== Effect of PKA inhibition on the phosphoproteome of exponentially growing Saccharomyces cerevisiae ==

Exponentially growing budding yeast in synthetic defined medium were treated with a PKA inhibitor or left untreated, and phosphopeptides enriched from whole-cell digests were compared. Protein kinase A, activated by cAMP in response to glucose, promotes growth, ribosome biogenesis and fermentation while restraining stress-response transcription factors such as Msn2 and Msn4. Blocking it mimics part of the cell's response to nutrient loss.

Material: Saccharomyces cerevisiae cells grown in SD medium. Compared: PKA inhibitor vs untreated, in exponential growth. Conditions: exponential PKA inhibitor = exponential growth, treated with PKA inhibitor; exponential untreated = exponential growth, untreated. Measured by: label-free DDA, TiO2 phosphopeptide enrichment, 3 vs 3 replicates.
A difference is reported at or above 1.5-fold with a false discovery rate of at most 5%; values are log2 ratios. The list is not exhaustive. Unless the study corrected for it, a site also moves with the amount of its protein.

Of 3295 phosphorylation sites compared, 191 were higher and 143 lower in “exponential PKA inhibitor” than in “exponential untreated”.

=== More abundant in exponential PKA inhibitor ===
• HPC2 S128, Histone promoter control protein 2 [Q01448]  +4.1
• YER079W S39, Uncharacterized protein YER079W [P40052]  +3.9
• YNL194C T277, Uncharacterized plasma membrane protein YNL194C [P40169]  +3.6
• YER079W T53, Uncharacterized protein YER079W [P40052]  +3.6
• OSH2 T488, Oxysterol-binding protein homolog 2 [Q12451]  +3.5
• FOL2 T15, GTP cyclohydrolase 1 [P51601]  +3.4
• TSL1 S216, Trehalose synthase complex regulatory subunit TSL1 [P38427]  +3.2
• TSL1 S155, Trehalose synthase complex regulatory subunit TSL1 [P38427]  +2.9
• SSD1 S480, Protein SSD1 [P24276]  +2.8
• UBX7 S352, UBX domain-containing protein 7 [P38349]  +2.8
• HBT1 S113, Protein HBT1 [Q07653]  +2.7
• AIM21 S281, Altered inheritance of mitochondria protein 21 [P40563]  +2.6
• YMR181C S47, Uncharacterized protein YMR181C [Q03231]  +2.6
• SSK1 S195, Osmolarity two-component system protein SSK1 [Q07084]  +2.5
• RSC2 T249, Chromatin structure-remodeling complex subunit RSC2 [Q06488]  +2.5
• RSC2 S678, Chromatin structure-remodeling complex subunit RSC2 [Q06488]  +2.5
• BOI1 S216, BEM1-interacting protein 1 [P38041]  +2.5
• FUN26 S27, Nucleoside transporter FUN26 [P31381]  +2.4
• UBX7 T349, UBX domain-containing protein 7 [P38349]  +2.4
• SSK1 S193, Osmolarity two-component system protein SSK1 [Q07084]  +2.4
• SNQ2 S86, Protein SNQ2 [P32568]  +2.4
• FUN19 S207, SWIRM domain-containing protein FUN19 [P28003]  +2.4
• YGR250C S485, Uncharacterized RNA-binding protein YGR250C [P53316]  +2.3
• HXT2 S11, High-affinity glucose transporter HXT2 [P23585]  +2.3
• SNT1 S96, Probable DNA-binding protein SNT1 [P25357]  +2.3
• SNT1 S92, Probable DNA-binding protein SNT1 [P25357]  +2.3
• YJL163C S61 and/or S64, Uncharacterized membrane protein YJL163C [P46996]  +2.3
• TSL1 S73, Trehalose synthase complex regulatory subunit TSL1 [P38427]  +2.3
• DOA4 T502, Ubiquitin carboxyl-terminal hydrolase 4 [P32571]  +2.3
• HBT1 S303, Protein HBT1 [Q07653]  +2.3
• TSL1 S147, Trehalose synthase complex regulatory subunit TSL1 [P38427]  +2.3
• HSP12 S73, 12 kDa heat shock protein [P22943]  +2.3
• ARP8 T237, Actin-like protein ARP8 [Q12386]  +2.2
• TAX4 S158, Protein TAX4 [P47030]  +2.2
• BAG7 S352, Rho-GTPase-activating protein BAG7 [Q12128]  +2.2
• YGR250C T486, Uncharacterized RNA-binding protein YGR250C [P53316]  +2.1
• MSL5 S376, Branchpoint-bridging protein [Q12186]  +2.1
• RAD23 S136, UV excision repair protein RAD23 [P32628]  +2.1
• RPH1 S426, DNA damage-responsive transcriptional repressor RPH1 [P39956]  +2.1
• MYO2 T1132, Myosin-2 [P19524]  +2.1
• ATP11 S109, Protein ATP11, mitochondrial [P32453]  +2.1
• EDE1 S1087, EH domain-containing and endocytosis protein 1 [P34216]  +2.1
• HBT1 S824, Protein HBT1 [Q07653]  +2.0
• AVT4 S50, Vacuolar amino acid transporter 4 [P50944]  +2.0
• SPA2 S605, Protein SPA2 [P23201]  +2.0
• EDE1 S1011, EH domain-containing and endocytosis protein 1 [P34216]  +2.0
• YGR250C S482, Uncharacterized RNA-binding protein YGR250C [P53316]  +2.0
• TDA1 S543, Serine/threonine-protein kinase TDA1 [Q03533]  +2.0
• RTG3 S126, Retrograde regulation protein 3 [P38165]  +2.0
• TDA1 S546, Serine/threonine-protein kinase TDA1 [Q03533]  +2.0
• PDR16 T350, Phosphatidylinositol transfer protein PDR16 [P53860]  +1.9
• YDL199C S65, Putative metabolite transport protein YDL199C [Q12407]  +1.9
• EDE1 S1012, EH domain-containing and endocytosis protein 1 [P34216]  +1.9
• PUF3 S203, mRNA-binding protein PUF3 [Q07807]  +1.9
• NUR1 S441, Nuclear rim protein 1 [Q12066]  +1.9
• TAO3 S2348, Cell morphogenesis protein PAG1 [P40468]  +1.9
• YLR177W S31, Uncharacterized protein YLR177W [Q06251]  +1.8
• YLR177W S34, Uncharacterized protein YLR177W [Q06251]  +1.8
• FTH1 S453, Iron transporter FTH1 [P38310]  +1.8
• RSC2 T243, Chromatin structure-remodeling complex subunit RSC2 [Q06488]  +1.8
• RTG3 S236, Retrograde regulation protein 3 [P38165]  +1.8
• CHS1 S35, Chitin synthase 1 [P08004]  +1.8
• YER079W S41, Uncharacterized protein YER079W [P40052]  +1.8
• SGN1 S229, RNA-binding protein SGN1 [P40561]  +1.8
• ABP1 S458, Actin-binding protein [P15891]  +1.8
• ASK10 S627, Activator of SKN7 protein 10 [P48361]  +1.8
• RTN2 S227, Reticulon-like protein 2 [Q12443]  +1.8
• MLF3 S14, Protein MLF3 [P32047]  +1.8
• YHR097C S221, Uncharacterized protein YHR097C [P38809]  +1.8
• AXL2 T732, Axial budding pattern protein 2 [P38928]  +1.8
• EAP1 S327, Protein EAP1 [P36041]  +1.8
• HBT1 S1034, Protein HBT1 [Q07653]  +1.8
• RTG3 S123, Retrograde regulation protein 3 [P38165]  +1.7
• BEM1 S255, Bud emergence protein 1 [P29366]  +1.7
• YPR172W T101, Pyridoxamine 5'-phosphate oxidase homolog [Q06608]  +1.7
• DCS2 T64, Inactive diphosphatase DCS2 [Q12123]  +1.7
• SPA2 S606, Protein SPA2 [P23201]  +1.7
• GCS1 S157, ADP-ribosylation factor GTPase-activating protein GCS1 [P35197]  +1.7
• SDS24 S94, Protein SDS24 [P38314]  +1.7
• PTK2 S65, Serine/threonine-protein kinase PTK2/STK2 [P47116]  +1.7
• TDA1 S380, Serine/threonine-protein kinase TDA1 [Q03533]  +1.6
• YMR124W S356, Uncharacterized protein YMR124W [P39523]  +1.6
• BUD3 S1501, Bud site selection protein 3 [P25558]  +1.6
• DED1 S539, ATP-dependent RNA helicase DED1 [P06634]  +1.6
• SNF1 T210, Carbon catabolite-derepressing protein kinase [P06782]  +1.6
• NAM7 S56, ATP-dependent helicase NAM7 [P30771]  +1.6
• MSL5 S378, Branchpoint-bridging protein [Q12186]  +1.6
• SPT5 S57, Transcription elongation factor SPT5 [P27692]  +1.6
• HBT1 S857, Protein HBT1 [Q07653]  +1.6
• GIP2 S221, GLC7-interacting protein 2 [P40036]  +1.6
• HSP12 S87, 12 kDa heat shock protein [P22943]  +1.6
• TSL1 S77, Trehalose synthase complex regulatory subunit TSL1 [P38427]  +1.6
• VRP1 S735, Verprolin [P37370]  +1.6
• ABP1 S313, Actin-binding protein [P15891]  +1.6
• TPS3 S148, Trehalose synthase complex regulatory subunit TPS3 [P38426]  +1.6
• TCB3 S1340, Tricalbin-3 [Q03640]  +1.6
• YNG2 S188, Chromatin modification-related protein YNG2 [P38806]  +1.6
• RIM15 S1534, Serine/threonine-protein kinase RIM15 [P43565]  +1.5
• CIP1 S340, Cyclin-dependent kinase inhibitor CIP1 [Q02606]  +1.5
• NOB1 S367, 20S-pre-rRNA D-site endonuclease NOB1 [Q08444]  +1.5
• RAS2 S238, Ras-like protein 2 [P01120]  +1.5
• SOK1 S37, Protein SOK1 [P40317]  +1.5
• TPO1 T69, Polyamine transporter 1 [Q07824]  +1.5
• RAS2 S235, Ras-like protein 2 [P01120]  +1.5
• AVT3 S121, Vacuolar amino acid transporter 3 [P36062]  +1.5
• YDL199C S69, Putative metabolite transport protein YDL199C [Q12407]  +1.5
• BEM1 S258, Bud emergence protein 1 [P29366]  +1.5
• PUF6 S35, Pumilio homology domain family member 6 [Q04373]  +1.5
• WHI4 S22, Protein WHI4 [Q07655]  +1.5
• EAF1 T971, Chromatin modification-related protein EAF1 [Q06337]  +1.5
• GIP2 S194, GLC7-interacting protein 2 [P40036]  +1.5
• LRG1 S15, Rho-GTPase-activating protein LRG1 [P35688]  +1.4
• YPK2 T63, Serine/threonine-protein kinase YPK2/YKR2 [P18961]  +1.4
• NUR1 T446, Nuclear rim protein 1 [Q12066]  +1.4
• YMR181C T2, Uncharacterized protein YMR181C [Q03231]  +1.4
• CYR1 S562, Adenylate cyclase [P08678]  +1.4
• YPT11 S79, GTP-binding protein YPT11 [P48559]  +1.4
• PAN1 S1003, Actin cytoskeleton-regulatory complex protein PAN1 [P32521]  +1.4
• SSK1 S110, Osmolarity two-component system protein SSK1 [Q07084]  +1.4
• SEC16 S768, COPII coat assembly protein SEC16 [P48415]  +1.4
• SEC9 T193, Protein transport protein SEC9 [P40357]  +1.4
• CHS5 S573, Chitin biosynthesis protein CHS5 [Q12114]  +1.4
• CRP1 S390, Cruciform DNA-recognizing protein 1 [P38845]  +1.4
• SEC9 S273, Protein transport protein SEC9 [P40357]  +1.4
• PUF6 S34, Pumilio homology domain family member 6 [Q04373]  +1.4
• SIZ1 S794, E3 SUMO-protein ligase SIZ1 [Q04195]  +1.4
• IGD1 S14, Inhibitor of glycogen debranching 1 [P43598]  +1.4
• TPS3 S204, Trehalose synthase complex regulatory subunit TPS3 [P38426]  +1.4
• UME6 S73 and/or S76, Transcriptional regulatory protein UME6 [P39001]  +1.4
• PTK2 S69, Serine/threonine-protein kinase PTK2/STK2 [P47116]  +1.4
• GIS1 S690, Transcriptional activator/repressor GIS1 [Q03833]  +1.4
• PGM2 S119, Phosphoglucomutase 2 [P37012]  +1.3
• YPK2 T66, Serine/threonine-protein kinase YPK2/YKR2 [P18961]  +1.3
• DED1 S535, ATP-dependent RNA helicase DED1 [P06634]  +1.3
• DOA4 S414, Ubiquitin carboxyl-terminal hydrolase 4 [P32571]  +1.3
• SLM1 S153, Phosphatidylinositol 4,5-bisphosphate-binding protein SLM1 [P40485]  +1.3
• RPH1 S689, DNA damage-responsive transcriptional repressor RPH1 [P39956]  +1.3
• SLA2 T294, Protein SLA2 [P33338]  +1.3
• PIN4 S653, RNA-binding protein PIN4 [P34217]  +1.3
• TPO1 S72, Polyamine transporter 1 [Q07824]  +1.3
• GAT1 T369, Transcriptional regulatory protein GAT1 [P43574]  +1.3
• GPT2 T692, Glycerol-3-phosphate O-acyltransferase 2 [P36148]  +1.3
• UBX6 S369, UBX domain-containing protein 6 [P47049]  +1.3
• TPO1 S76, Polyamine transporter 1 [Q07824]  +1.3
• SLM1 S150, Phosphatidylinositol 4,5-bisphosphate-binding protein SLM1 [P40485]  +1.3
• YAK1 T288, Dual specificity protein kinase YAK1 [P14680]  +1.3
• SEC7 T1240, ADP-ribosylation factor guanine nucleotide-exchange factor SEC7 [P11075]  +1.3
• GSY2 S655, Glycogen [starch] synthase isoform 2 [P27472]  +1.3
• PFK26 S667, 6-phosphofructo-2-kinase 1 [P40433]  +1.2
• SEC16 S2144, COPII coat assembly protein SEC16 [P48415]  +1.2
• PAH1 S810, Phosphatidic acid phosphohydrolase 1 [P32567]  +1.2
• USA1 S379, U1 SNP1-associating protein 1 [Q03714]  +1.2
• SYH1 S347, SMY2 homolog 2 [Q02875]  +1.2
• UBX7 S376, UBX domain-containing protein 7 [P38349]  +1.2
• ATG4 S488, Cysteine protease ATG4 [P53867]  +1.2
• PEP8 S216, Carboxypeptidase Y-deficient protein 8 [P40335]  +1.2
• MLF3 S439, Protein MLF3 [P32047]  +1.2
• SEC16 S765, COPII coat assembly protein SEC16 [P48415]  +1.2
• RTS3 S47, Protein phosphatase type 2A regulatory subunit RTS3 [P53289]  +1.2
• RTS3 S50, Protein phosphatase type 2A regulatory subunit RTS3 [P53289]  +1.2
• TCO89 S287, Target of rapamycin complex 1 subunit TCO89 [Q08921]  +1.1
• SAP1 S397, Protein SAP1 [P39955]  +1.1
• VNX1 S110, Low affinity vacuolar monovalent cation/H(+) antiporter [P42839]  +1.1
• SEC9 S190, Protein transport protein SEC9 [P40357]  +1.1
• SHE3 S361, SWI5-dependent HO expression protein 3 [P38272]  +1.1
• RIM15 S1531, Serine/threonine-protein kinase RIM15 [P43565]  +1.1
• SCP160 T50, Protein SCP160 [P06105]  +1.1
• GSY1 S655, Glycogen [starch] synthase isoform 1 [P23337]  +1.1
• CMK1 S420, Calcium/calmodulin-dependent protein kinase I [P27466]  +1.1
• BUD3 T1157, Bud site selection protein 3 [P25558]  +1.1
• SYH1 T350, SMY2 homolog 2 [Q02875]  +1.1
• EAP1 T391, Protein EAP1 [P36041]  +1.0
• GSY1 S651, Glycogen [starch] synthase isoform 1 [P23337]  +1.0
• SOL1 T320, 6-phosphogluconolactonase-like protein 1 [P50278]  +1.0
• EDE1 S931, EH domain-containing and endocytosis protein 1 [P34216]  +1.0
• CRP1 S394, Cruciform DNA-recognizing protein 1 [P38845]  +1.0
• YOR1 S10, Oligomycin resistance ATP-dependent permease YOR1 [P53049]  +1.0
• NRG1 S163, Transcriptional regulator NRG1 [Q03125]  +1.0
• MRH1 T295, Protein MRH1 [Q12117]  +1.0
• FPS1 S172, Glycerol uptake/efflux facilitator protein [P23900]  +1.0
• MRH1 S289, Protein MRH1 [Q12117]  +0.9
• YMR102C S715, WD repeat-containing protein YMR102C [Q03177]  +0.9
• LAM4 S401, Membrane-anchored lipid-binding protein LAM4 [P38800]  +0.9
• GPT2 S693, Glycerol-3-phosphate O-acyltransferase 2 [P36148]  +0.9
• MLF3 S322, Protein MLF3 [P32047]  +0.9
• YBR225W S533, Uncharacterized protein YBR225W [P38321]  +0.9
• YMR102C S709, WD repeat-containing protein YMR102C [Q03177]  +0.9
• SKY1 S453, Serine/threonine-protein kinase SKY1 [Q03656]  +0.9
• VMA2 S511, V-type proton ATPase subunit B [P16140]  +0.8
• RPH1 S412, DNA damage-responsive transcriptional repressor RPH1 [P39956]  +0.8
• YMR102C S712, WD repeat-containing protein YMR102C [Q03177]  +0.8

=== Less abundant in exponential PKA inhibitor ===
• BOI1 S540, BEM1-interacting protein 1 [P38041]  -5.2
• TOD6 S226, Transcriptional regulatory protein TOD6 [P34219]  -4.5
• MSN4 S488, Zinc finger protein MSN4 [P33749]  -4.4
• EXO84 T474 and/or S482, Exocyst complex component EXO84 [P38261]  -4.3
• GAL11 S783, Mediator of RNA polymerase II transcription subunit 15 [P19659]  -4.2
• YLR257W S197, Uncharacterized protein YLR257W [Q06146]  -3.7
• VPS74 S14, Vacuolar protein sorting-associated protein 74 [Q06385]  -3.6
• IRA2 S631, Inhibitory regulator protein IRA2 [P19158]  -3.5
• YLR257W S200, Uncharacterized protein YLR257W [Q06146]  -3.4
• UME6 S645, Transcriptional regulatory protein UME6 [P39001]  -3.2
• IST1 S244, Vacuolar protein sorting-associated protein IST1 [P53843]  -3.0
• SKO1 S399, CRE-binding bZIP protein SKO1 [Q02100]  -2.8
• RRP3 S45, ATP-dependent rRNA helicase RRP3 [P38712]  -2.8
• RGT1 S410, Glucose transport transcription regulator RGT1 [P32862]  -2.7
• EFT1 S579, Elongation factor 2 [P32324]  -2.7
• SSK2 S118, MAP kinase kinase kinase SSK2 [P53599]  -2.6
• STE20 T218, Serine/threonine-protein kinase STE20 [Q03497]  -2.6
• IGO2 S106, mRNA stability protein IGO2 [Q9P305]  -2.6
• MDS3 S934, Negative regulator of sporulation MDS3 [P53094]  -2.5
• ALK1 S303, Serine/threonine-protein kinase Haspin homolog ALK1 [P43633]  -2.5
• DNF3 S1616, Probable phospholipid-transporting ATPase DNF3 [Q12674]  -2.5
• BUL2 T22, Ubiquitin ligase-binding protein BUL2 [Q03758]  -2.5
• STE20 T555, Serine/threonine-protein kinase STE20 [Q03497]  -2.5
• MDS3 S698, Negative regulator of sporulation MDS3 [P53094]  -2.5
• MON2 S564, Protein MON2 [P48563]  -2.5
• PSK2 S156, Serine/threonine-protein kinase PSK2 [Q08217]  -2.5
• STF2 S69, ATPase-stabilizing factor 15 kDa protein [P16965]  -2.4
• CHS3 T538, Chitin synthase 3 [P29465]  -2.4
• FLC1 S707, Flavin carrier protein 1 [Q08967]  -2.4
• MSG5 S98, Tyrosine-protein phosphatase MSG5 [P38590]  -2.4
• MCM3 S777, DNA replication licensing factor MCM3 [P24279]  -2.3
• YHP1 S325, Homeobox protein YHP1 [Q04116]  -2.3
• GIN4 S502, Serine/threonine-protein kinase GIN4 [Q12263]  -2.3
• MMR1 S37, Mitochondrial MYO2 receptor-related protein 1 [Q06324]  -2.3
• FDO1 S330, Protein FDO1 [P40214]  -2.3
• SGT1 S171, Protein SGT1 [Q08446]  -2.2
• MSN2 S633, Zinc finger protein MSN2 [P33748]  -2.2
• FCY2 S18, Purine-cytosine permease FCY2 [P17064]  -2.2
• CIN5 S196, AP-1-like transcription factor YAP4 [P40917]  -2.2
• FUI1 S42, Uridine permease [P38196]  -2.2
• SKG1 S276, Suppressor of lethality of KEX2 GAS1 double null mutant protein 1 [P36169]  -2.1
• BEM3 S206, GTPase-activating protein BEM3 [P32873]  -2.1
• UGP1 S11, UTP--glucose-1-phosphate uridylyltransferase [P32861]  -2.1
• BEM3 S210, GTPase-activating protein BEM3 [P32873]  -2.1
• SSD1 S152, Protein SSD1 [P24276]  -2.1
• TFB6 S131, General transcription and DNA repair factor IIH subunit TFB6 [Q08816]  -2.1
• PAR32 S36, Protein PAR32 [Q12515]  -2.1
• BNI4 S364, Protein BNI4 [P53858]  -2.1
• PAT1 S456, Deadenylation-dependent mRNA-decapping factor PAT1 [P25644]  -2.1
• KSP1 S624, Serine/threonine-protein kinase KSP1 [P38691]  -2.0
• SNT1 T796, Probable DNA-binding protein SNT1 [P25357]  -2.0
• STE20 S576, Serine/threonine-protein kinase STE20 [Q03497]  -2.0
• MVB12 S94, Multivesicular body sorting factor 12 [P42939]  -2.0
• KIN1 S973, Serine/threonine protein kinase KIN1 [P13185]  -2.0
• RCN2 S183, Regulator of calcineurin 2 [Q12044]  -2.0
• BOI1 S405, BEM1-interacting protein 1 [P38041]  -1.9
• SLA2 S308, Protein SLA2 [P33338]  -1.9
• YPK9 T95, Vacuolar cation-transporting ATPase YPK9 [Q12697]  -1.9
• BZZ1 S476, Protein BZZ1 [P38822]  -1.9
• MSB1 S816, Morphogenesis-related protein MSB1 [P21339]  -1.9
• BOI2 S489, BEM1-interacting protein 2 [P39969]  -1.9
• CET1 S15, mRNA-capping enzyme subunit beta [O13297]  -1.9
• GNP1 S29, High-affinity glutamine permease [P48813]  -1.9
• HCM1 S61 and/or S66, Forkhead transcription factor HCM1 [P25364]  -1.9
• DIP5 S22, Dicarboxylic amino acid permease [P53388]  -1.9
• SKG3 S684, Protein SKG3 [Q06315]  -1.9
• MDS3 S693, Negative regulator of sporulation MDS3 [P53094]  -1.9
• BDF1 S270, Bromodomain-containing factor 1 [P35817]  -1.9
• TGL1 S521, Sterol esterase TGL1 [P34163]  -1.8
• NOP16 S176, Nucleolar protein 16 [P40007]  -1.8
• YPK3 S90, Serine/threonine-protein kinase YPK3 [P38070]  -1.8
• MCM3 S781 and/or S785, DNA replication licensing factor MCM3 [P24279]  -1.8
• PSP1 S520, Protein PSP1 [P50896]  -1.8
• DOT6 S247, Transcriptional regulatory protein DOT6 [P40059]  -1.8
• KIP2 S72, Kinesin-like protein KIP2 [P28743]  -1.8
• STE20 T573, Serine/threonine-protein kinase STE20 [Q03497]  -1.8
• CBF5 S395, H/ACA ribonucleoprotein complex subunit CBF5 [P33322]  -1.7
• CYR1 S241, Adenylate cyclase [P08678]  -1.7
• UME6 S141, Transcriptional regulatory protein UME6 [P39001]  -1.7
• SEC16 S840, COPII coat assembly protein SEC16 [P48415]  -1.7
• JIP4 S510, Uncharacterized protein JIP4 [Q03361]  -1.7
• YOX1 S344, Homeobox protein YOX1 [P34161]  -1.7
• DRE2 S206, Fe-S cluster assembly protein DRE2 [P36152]  -1.7
• YJR056C S221, Uncharacterized protein YJR056C [P47115]  -1.7
• FPK1 S414, Flippase kinase 1 [P53739]  -1.7
• YDR239C S74, Uncharacterized protein YDR239C [Q03780]  -1.7
• PAT1 S457, Deadenylation-dependent mRNA-decapping factor PAT1 [P25644]  -1.6
• BUD3 S1149, Bud site selection protein 3 [P25558]  -1.6
• PSK2 T118, Serine/threonine-protein kinase PSK2 [Q08217]  -1.6
• SLI15 S166, Inner centromere protein SLI15 [P38283]  -1.6
• NRT1 S590, Nicotinamide riboside transporter 1 [Q08485]  -1.6
• UTP22 S10, U3 small nucleolar RNA-associated protein 22 [P53254]  -1.6
• CKI1 S14, Choline kinase [P20485]  -1.6
• HCM1 T486, Forkhead transcription factor HCM1 [P25364]  -1.5
• TCO89 S141, Target of rapamycin complex 1 subunit TCO89 [Q08921]  -1.5
• HCM1 S496, Forkhead transcription factor HCM1 [P25364]  -1.5
• YPT35 S66, Endosomal/vacuolar adapter protein YPT35 [P38815]  -1.5
• YPT35 S65, Endosomal/vacuolar adapter protein YPT35 [P38815]  -1.5
• GNP1 S124, High-affinity glutamine permease [P48813]  -1.5
• GNP1 T127, High-affinity glutamine permease [P48813]  -1.5
• ACF4 S62, Assembly-complementing factor 4 [P47129]  -1.5
• NUP2 S20, Nucleoporin NUP2 [P32499]  -1.5
• MYO5 S1027, Myosin-5 [Q04439]  -1.5
• HEH2 S123, Inner nuclear membrane protein HEH2 [Q03281]  -1.5
• MRS6 S470, Rab proteins geranylgeranyltransferase component A [P32864]  -1.4
• GIC2 S345, GTPase-interacting component 2 [Q06648]  -1.4
• FUI1 S56, Uridine permease [P38196]  -1.4
• HBS1 S124, Elongation factor 1 alpha-like protein [P32769]  -1.4
• DSF2 S469, Protein DSF2 [P38213]  -1.4
• SPA2 S961, Protein SPA2 [P23201]  -1.4
• BEM3 S324, GTPase-activating protein BEM3 [P32873]  -1.4
• NUP60 S10, Nucleoporin NUP60 [P39705]  -1.4
• SBE2 S471, Protein SBE2 [P42223]  -1.3
• TCO89 S138, Target of rapamycin complex 1 subunit TCO89 [Q08921]  -1.3
• GIN4 S471, Serine/threonine-protein kinase GIN4 [Q12263]  -1.3
• VHC1 S870, Vacuolar cation-chloride cotransporter 1 [P38329]  -1.3
• VTC3 S592, Vacuolar transporter chaperone 3 complex subunit 3 [Q02725]  -1.3
• FMP42 S269, Protein FMP42 [Q04991]  -1.3
• VHC1 S34, Vacuolar cation-chloride cotransporter 1 [P38329]  -1.3
• CDC10 S312, Cell division control protein 10 [P25342]  -1.3
• STE20 S562, Serine/threonine-protein kinase STE20 [Q03497]  -1.3
• NVJ2 S669, Nucleus-vacuole junction protein 2 [Q06833]  -1.3
• ENT1 T386, Epsin-1 [Q12518]  -1.2
• HOF1 S478, Cytokinesis protein 2 [Q05080]  -1.2
• DOT6 S487, Transcriptional regulatory protein DOT6 [P40059]  -1.2
• OAF1 S155, Oleate-activated transcription factor 1 [P39720]  -1.2
• SSK2 S57, MAP kinase kinase kinase SSK2 [P53599]  -1.2
• YMR295C S23, Uncharacterized protein YMR295C [Q03559]  -1.2
• CDC25 S596, Cell division control protein 25 [P04821]  -1.1
• BOI1 S412, BEM1-interacting protein 1 [P38041]  -1.1
• SSD1 S492, Protein SSD1 [P24276]  -1.1
• PAR32 S39, Protein PAR32 [Q12515]  -1.1
• TGL1 S492, Sterol esterase TGL1 [P34163]  -1.1
• BUD4 S119, Bud site selection protein 4 [P47136]  -1.0
• SKG1 S280, Suppressor of lethality of KEX2 GAS1 double null mutant protein 1 [P36169]  -1.0
• SEG1 S898, Eisosome protein SEG1 [Q04279]  -1.0
• MPT5 S674, Suppressor protein MPT5 [P39016]  -1.0
• DOT6 S491, Transcriptional regulatory protein DOT6 [P40059]  -1.0
• GIC2 S337, GTPase-interacting component 2 [Q06648]  -1.0
• AVT4 S48, Vacuolar amino acid transporter 4 [P50944]  -1.0
• PIN4 S191, RNA-binding protein PIN4 [P34217]  -0.9
• SIN3 S316, Transcriptional regulatory protein SIN3 [P22579]  -0.9
• SSD1 S286, Protein SSD1 [P24276]  -0.8

Among the sites that fall are ones on the stress transcription factor MSN4, the ribosome-biogenesis repressors TOD6 and DOT6, the glucose-sensing repressor RGT1, the Ras GAP IRA2 and the bZIP repressor SKO1, all regulators connected to PKA signalling. Sites on TSL1, a subunit of the trehalose synthase complex, rise, in line with derepression of stress and storage-carbohydrate programmes.